SMT1 – Methyltransferase, Chlamydomonas reinhardtii

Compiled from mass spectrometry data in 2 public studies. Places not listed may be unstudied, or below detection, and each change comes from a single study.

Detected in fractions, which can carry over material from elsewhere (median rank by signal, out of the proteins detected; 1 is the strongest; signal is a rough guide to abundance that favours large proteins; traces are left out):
* chloroplasts, low-density membrane	rank 62 of 210 (1 study)

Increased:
* Chlamydomonas reinhardtii cells grown photoautotrophically in TP medium (strains CC-124, CC-125 and CC-4375 IFT46::YFP) | high light for 24 h vs normal light | 1.9-fold (n=12)

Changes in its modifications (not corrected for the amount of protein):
* S80 phosphorylation (CHLRE_12g500500v5): Chlamydomonas reinhardtii cells grown photoautotrophically in TP medium (strains CC-124, CC-125 and CC-4375 IFT46::YFP) | high light for 24 h vs normal light | 1.8-fold lower (n=12)